Drosophila melanogaster Smn (Survival motor neuron protein) [Q9VV74]

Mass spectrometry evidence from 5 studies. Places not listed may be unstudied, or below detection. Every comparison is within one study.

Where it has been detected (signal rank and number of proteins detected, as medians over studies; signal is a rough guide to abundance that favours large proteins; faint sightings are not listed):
  preblastoderm embryo extract | #810 of 2500 (1 study)
  prepupa | #2800 of 6900 (1 study)
  testis | #3600 of 5700 (1 study)

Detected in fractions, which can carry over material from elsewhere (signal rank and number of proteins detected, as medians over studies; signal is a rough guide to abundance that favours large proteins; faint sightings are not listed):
  embryo, nucleus | #970 of 3600 (1 study)

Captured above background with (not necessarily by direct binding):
  anti-HA pull-downs from wing imaginal discs of third-instar Drosophila melanogaster larvae; SmD3::HA pull-down vs no-tag control: 7.1x (n=4)